PP_3106 Uncharacterized protein, Pseudomonas putida

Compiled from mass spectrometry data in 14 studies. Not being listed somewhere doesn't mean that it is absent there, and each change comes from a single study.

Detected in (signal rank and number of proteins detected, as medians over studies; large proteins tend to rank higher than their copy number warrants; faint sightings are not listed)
cultured cells — rank 590 of 1900 (13 studies, middle half 420 to 890)

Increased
isoprenol vs no isoprenol, in Pseudomonas putida KT2440 strain HGL0500 cultured in M9 glucose medium: 2× (n=3)
isoprenol vs no isoprenol, in Pseudomonas putida KT2440 strain HGL0640 cultured in M9 glucose medium: 2.4× (n=3)
CRISPRi PP_0368+PP_0812+PP_0813+PP_0815 vs control strain, in Pseudomonas putida KT2440 CRISPRi strains engineered for isoprenol production: 3× (n=3)
CRISPRi PP_0368+PP_0812+PP_0815+PP_2136 vs control strain, in Pseudomonas putida KT2440 CRISPRi strains engineered for isoprenol production: 3× (n=3)
CRISPRi PP_0813+PP_0814+PP_0815 vs control strain, in Pseudomonas putida KT2440 CRISPRi strains engineered for isoprenol production: 3.2× (n=3)
CRISPRi PP_0814+PP_0815+PP_1506 vs control strain, in Pseudomonas putida KT2440 CRISPRi strains engineered for isoprenol production: 3.1× (n=3)
0.2 mM NaF vs no NaF in crcB deletion, in Pseudomonas putida KT2440 cells in early exponential growth: 2.6× (n=3)
50 uM PQQ vs DMSO, start-phase culture, in Pseudomonas putida KT2440 cells: 1.5× (n=4)

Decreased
gacA deletion vs parent strain, in engineered Pseudomonas putida KT2440 strain 2162 cells: 6.9× (n=4)
CRISPRi PP_0751+PP_4191 vs control strain, in Pseudomonas putida KT2440 CRISPRi strains engineered for isoprenol production: 3.4× (n=3)
CRISPRi PP_0812+PP_0813 vs control strain, in Pseudomonas putida KT2440 CRISPRi strains engineered for isoprenol production: 2.4× (n=3)
acetate-evolved clone vs parental strain, both grown in 100 mM acetate, in genome-reduced Pseudomonas putida KT2440 SEM1.4 cells grown on acetate minimal medium: 7.8× (n=4)
gacA E197K and fabB L77P double mutant vs parental strain, both grown in 100 mM acetate, in genome-reduced Pseudomonas putida KT2440 SEM1.4 cells grown on acetate minimal medium: 1.9× (n=4)

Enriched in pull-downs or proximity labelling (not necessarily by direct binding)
PQQ2 probe vs native PQQ, in Pseudomonas putida KT2440 cells labeled in situ and enriched on streptavidin: 2.4× (n=4)
PQQ8 probe vs native PQQ, in Pseudomonas putida KT2440 cells labeled in situ and enriched on streptavidin: 2.8× (n=4)
PQQ4 probe vs native PQQ, in Pseudomonas putida KT2440 cells labeled in situ and enriched on streptavidin: 4.4× (n=4)